Title: Mytilus galloprovincialis Adenylate kinase (MGAL_10B014075) [A0A8B6GKD6]

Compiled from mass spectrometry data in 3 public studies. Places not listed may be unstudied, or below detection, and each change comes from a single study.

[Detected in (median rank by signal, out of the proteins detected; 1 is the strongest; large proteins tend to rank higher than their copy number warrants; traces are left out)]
  oocytes [no. 130 of 2700 (1 study)]
  gill [no. 600 of 3600 (1 study)]
  hemocytes [no. 640 of 1100 (1 study)]